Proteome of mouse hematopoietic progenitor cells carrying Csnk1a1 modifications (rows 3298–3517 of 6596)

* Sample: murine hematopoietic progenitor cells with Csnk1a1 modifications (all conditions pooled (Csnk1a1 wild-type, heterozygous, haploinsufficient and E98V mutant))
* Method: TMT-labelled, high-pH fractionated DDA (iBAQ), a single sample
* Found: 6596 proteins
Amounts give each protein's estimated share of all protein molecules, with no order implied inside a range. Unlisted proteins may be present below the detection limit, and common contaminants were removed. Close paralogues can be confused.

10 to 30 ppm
gene	protein name
Aars2	Alanine--tRNA ligase, mitochondrial
Aatf	Protein AATF
Abraxas2	BRISC complex subunit Abraxas 2
Acap2	Arf-GAP with coiled-coil, ANK repeat and PH domain-containing protein 2
Add1	Alpha-adducin
Ahcyl2	Putative adenosylhomocysteinase 3
Akr1b8	Aldose reductase-related protein 2
Alkbh5	RNA demethylase ALKBH5
Anapc2	Anaphase-promoting complex subunit 2
Anapc7	Anaphase-promoting complex subunit 7
Ankmy2	Ankyrin repeat and MYND domain-containing protein 2
Arfgef1	Brefeldin A-inhibited guanine nucleotide-exchange protein 1
Arfgef2	Brefeldin A-inhibited guanine nucleotide-exchange protein 2
Arhgap30	Rho GTPase-activating protein 30
Arhgap4	Rho GTPase activating protein 4
Armc8	Armadillo repeat-containing protein 8
Armt1	Damage-control phosphatase ARMT1
Arsa	Arylsulfatase A
Asdurf	Asnsd1 upstream reading frame
Atxn2	Ataxin-2
Bckdk	Branched-chain alpha-ketoacid dehydrogenase kinase
Bcl10	B-cell lymphoma/leukemia 10
Becn1	Beclin-1
Birc5	Baculoviral IAP repeat-containing protein 5
Bloc1s1	Biogenesis of lysosome-related organelles complex 1 subunit 1
Bnip3	BCL2/adenovirus E1B 19 kDa protein-interacting protein 3
Brd2	Bromodomain-containing protein 2
Brd7	Bromodomain-containing protein 7
Brox	BRO1 domain-containing protein BROX
Btaf1	B-TFIID TATA-box binding protein associated factor 1
Ccdc43	Coiled-coil domain-containing protein 43
Ccdc86	Coiled-coil domain-containing protein 86
Ccdc93	Coiled-coil domain-containing protein 93
Ccnl2	Cyclin-L2
Cdc27	Cell division cycle protein 27 homolog
Cebpa	CCAAT/enhancer-binding protein alpha
Chmp6	Charged multivesicular body protein 6
Chmp7	Charged multivesicular body protein 7
Ciao2b	Cytosolic iron-sulfur assembly component 2B
Cklf	Chemokine-like factor
Cmss1	Protein CMSS1
Cnot10	CCR4-NOT transcription complex subunit 10
Cnot7	CCR4-NOT transcription complex subunit 7
Coa7	Cytochrome c oxidase assembly factor 7
Commd10	COMM domain-containing protein 10
Coq4	Ubiquinone biosynthesis protein COQ4 homolog, mitochondrial
Csnk1d	Casein kinase I isoform delta
Ctbs	Di-N-acetylchitobiase
Dctn6	Dynactin subunit 6
Ddi2	Protein DDI1 homolog 2
Ddx54	ATP-dependent RNA helicase DDX54
Dhx30	ATP-dependent RNA helicase DHX30
Dmac2	Distal membrane-arm assembly complex protein 2
Dnajc24	DnaJ homolog subfamily C member 24
Dok2	Docking protein 2
Dpp9	Dipeptidyl peptidase 9
E2f4	Transcription factor E2F4
Esyt2	Extended synaptotagmin-2
Exoc2	Exocyst complex component 2
Exog	Nuclease EXOG, mitochondrial
Exosc2	Exosome complex component RRP4
Exosc5	Exosome complex component RRP46
Eya3	Protein phosphatase EYA3
Fads2	Acyl-CoA 6-desaturase
Fam114a2	Protein FAM114A2
Fcgr2	Low affinity immunoglobulin gamma Fc region receptor II
Fech	Ferrochelatase, mitochondrial
Fibp	Acidic fibroblast growth factor intracellular-binding protein
Fiz1	Flt3-interacting zinc finger protein 1
Fli1	Friend leukemia integration 1 transcription factor
Fnta	Protein farnesyltransferase/geranylgeranyltransferase type-1 subunit alpha
Gak	Cyclin-G-associated kinase
Galnt1	Polypeptide N-acetylgalactosaminyltransferase 1
Gatd1	Glutamine amidotransferase-like class 1 domain-containing protein 1
Gda	Guanine deaminase
Gemin7	Gem-associated protein 7
Ggh	Gamma-glutamyl hydrolase
Glmp	Glycosylated lysosomal membrane protein
Gmppb	Mannose-1-phosphate guanylyltransferase catalytic subunit beta
Golga3	Golgin subfamily A member 3
Golga5	Golgin subfamily A member 5
Gosr1	Golgi SNAP receptor complex member 1
Gpn1	GPN-loop GTPase 1
Gtf2h4	General transcription factor IIH subunit 4
Gtf3c3	General transcription factor IIIC, polypeptide 3
H2-T15	Histocompatibility 2, T region locus 15
Hagh	Hydroxyacylglutathione hydrolase, mitochondrial
Hs1bp3	HCLS1-binding protein 3
Ifrd2	Interferon-related developmental regulator 2
Ints3	Integrator complex subunit 3
Ints6	Integrator complex subunit 6
Irak4	Interleukin-1 receptor-associated kinase 4
Itm2c	Integral membrane protein 2C
Iws1	Protein IWS1 homolog
Kctd15	BTB/POZ domain-containing protein KCTD15
Klc4	Kinesin light chain 4
Klf13	Krueppel-like factor 13
Kyat3	Kynurenine--oxoglutarate transaminase 3
Lcmt1	Leucine carboxyl methyltransferase 1
Lias	Lipoyl synthase, mitochondrial
Lmf2	Lipase maturation factor 2
Lmna	Prelamin-A/C
LRWD1	Leucine-rich repeat and WD repeat-containing protein 1
Lyrm9	LYR motif-containing protein 9
Mcat	Malonyl-CoA-acyl carrier protein transacylase, mitochondrial
Mcrs1	Microspherule protein 1
Mcur1	Mitochondrial calcium uniporter regulator 1
Med9	Mediator of RNA polymerase II transcription subunit 9
Mef2c/Mef2a	Myocyte-specific enhancer factor 2C
Mepce	7SK snRNA methylphosphate capping enzyme
Mllt3	Protein AF-9
Mob4	MOB-like protein phocein
Morf4l1	Mortality factor 4-like protein 1
Mtch1	Mitochondrial carrier homolog 1
Mthfs	5-formyltetrahydrofolate cyclo-ligase
Mtor	Serine/threonine-protein kinase mTOR
Mvd	Diphosphomevalonate decarboxylase
Myo18a	Unconventional myosin-XVIIIa
Naa25	N-alpha-acetyltransferase 25, NatB auxiliary subunit
Naa35	N-alpha-acetyltransferase 35, NatC auxiliary subunit
Nacc1	Nucleus accumbens-associated protein 1
Nagk	N-acetyl-D-glucosamine kinase
Nck1	SH2/SH3 adapter protein Nck1
Nek9	Serine/threonine-protein kinase Nek9
Nsmce4a	Non-structural maintenance of chromosomes element 4
Nudt16	U8 snoRNA-decapping enzyme
Nufip2	FMR1-interacting protein NUFIP2
Odr4	Protein odr-4 homolog
Otulin	Ubiquitin thioesterase otulin
Otulinl	Inactive ubiquitin thioesterase OTULINL
Pdp2	[Pyruvate dehydrogenase [acetyl-transferring]]-phosphatase 2, mitochondrial
Pdpr	Pyruvate dehydrogenase phosphatase regulatory subunit, mitochondrial
Picalm	Phosphatidylinositol-binding clathrin assembly protein
Pip4p2	Type 2 phosphatidylinositol 4,5-bisphosphate 4-phosphatase
Pkig	cAMP-dependent protein kinase inhibitor gamma
Plxnb2	Plexin-B2
Pofut1	GDP-fucose protein O-fucosyltransferase 1
Poglut1	Protein O-glucosyltransferase 1
Pop1	Processing of 1, ribonuclease P/MRP family, (S. cerevisiae)
Ppox	Protoporphyrinogen oxidase
Ppp1r21	Protein phosphatase 1 regulatory subunit 21
Ppp1r9b	Neurabin-2
Ppp2r5d	Serine/threonine-protein phosphatase 2A 56 kDa regulatory subunit
Ptk2b	Protein-tyrosine kinase 2-beta
Pusl1	tRNA pseudouridine synthase-like 1
Pxn	Paxillin
Q3U6N9	UPF0488 protein C8orf33 homolog
Q9D7E4	UPF0449 protein C19orf25 homolog
Rab33b/Rab33a	Ras-related protein Rab-33B
Rab4a	Ras-related protein Rab-4A
Rab4b	Ras-related protein Rab-4B
Rasa1	Ras GTPase-activating protein 1
Rbks	Ribokinase
Rbm6	RNA binding motif protein 6
Recql	ATP-dependent DNA helicase Q1
Retreg2	Reticulophagy regulator 2
Rhot1	Mitochondrial Rho GTPase 1
Rnaseh2c	Ribonuclease H2 subunit C
Rock2	Rho-associated protein kinase 2
Rsbn1	Lysine-specific demethylase 9
Rsf1	Remodeling and spacing factor 1
S100g	Protein S100-G
Sap30bp	SAP30-binding protein
Sars2	Serine--tRNA ligase, mitochondrial
Sec24b	SEC24 homolog B, COPII coat complex component
Setd7	Histone-lysine N-methyltransferase SETD7
Skic2	Superkiller complex protein 2
Slc25a17	Peroxisomal membrane protein PMP34
Smarcal1	SWI/SNF-related matrix-associated actin-dependent regulator of chromatin subfamily A-like protein 1
Smc6	Structural maintenance of chromosomes protein 6
Smim12	Small integral membrane protein 12
Snrnp35	U11/U12 small nuclear ribonucleoprotein 35 kDa protein
Snx18	Sorting nexin-18
Spast	Spastin
Srbd1	S1 RNA-binding domain-containing protein 1
Stn1	CST complex subunit STN1
Sun1	SUN domain-containing protein 1
Taok1	Serine/threonine-protein kinase TAO1
Tax1bp3	Tax1-binding protein 3
Tbc1d17	TBC1 domain family member 17
Tbc1d9b	TBC1 domain family member 9B
Tbce	Tubulin-specific chaperone E
Tdp2	Tyrosyl-DNA phosphodiesterase 2
Tefm	Transcription elongation factor, mitochondrial
Thbs1	Thrombospondin-1
Timeless	Protein timeless homolog
Timmdc1	Complex I assembly factor TIMMDC1, mitochondrial
Tkfc	Triokinase/FMN cyclase
Tm9sf1	Transmembrane 9 superfamily member 1
Tmem209	Transmembrane protein 209
Tmem263	Transmembrane protein 263
Tns3	Tensin-3
Top3b	DNA topoisomerase 3-beta-1
Traf3ip3	TRAF3-interacting JNK-activating modulator
Trappc5	Trafficking protein particle complex subunit 5
Trappc6b	Trafficking protein particle complex subunit 6B
Trmt6	tRNA (adenine(58)-N(1))-methyltransferase non-catalytic subunit TRM6
Trp53i11	Tumor protein p53-inducible protein 11
Ttc1	Tetratricopeptide repeat protein 1
Ttc9c	Tetratricopeptide repeat protein 9C
Tubgcp3	Gamma-tubulin complex component 3
Twf1	Twinfilin-1
Txnrd2	Thioredoxin reductase 2, mitochondrial
Ube2f	NEDD8-conjugating enzyme UBE2F
Ubr4	E3 ubiquitin-protein ligase UBR4
Ubr5	E3 ubiquitin-protein ligase UBR5
Ubr7	Putative E3 ubiquitin-protein ligase UBR7
Uprt	Uracil phosphoribosyltransferase homolog
Uqcc4	Ubiquinol-cytochrome c reductase complex assembly factor 4
Urb2	URB2 ribosome biogenesis 2 homolog (S. cerevisiae)
Usp3	Ubiquitin carboxyl-terminal hydrolase 3
Vcpip1	Deubiquitinating protein VCPIP1
Vti1b	Vesicle transport through interaction with t-SNAREs homolog 1B
Wnk1	Serine/threonine-protein kinase WNK1
Xpo4	Exportin-4
Xxylt1	Xyloside xylosyltransferase 1
Ypel5	Protein yippee-like 5
Zfp947	Predicted gene, EG210853
Znf740	Zinc finger protein 740
Zwilch	Protein zwilch homolog